Probable tRNA-dihydrouridine synthase (dus) in Mycobacterium tuberculosis

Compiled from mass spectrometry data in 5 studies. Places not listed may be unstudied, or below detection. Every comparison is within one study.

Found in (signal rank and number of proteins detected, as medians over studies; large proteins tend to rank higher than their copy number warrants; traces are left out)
cultured cells; rank 920 of 2300 (4 studies, 540 to 1000)

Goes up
Mycobacterium tuberculosis H37Rv cultured in Middlebrook 7H9 broth | DETA/NO (20 h) vs untreated | 2.3× (n=3)

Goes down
Mycobacterium tuberculosis H37Ra cells grown in 7H9 medium with OADC | corramycin (0.125x MIC, 5 d) vs DMSO | 1.9× (n=4)
cell lysate of Mycobacterium tuberculosis clinical isolate S169 cultures | acid stress pH 4.5 vs pH 6.5 | 4.7× (n=3)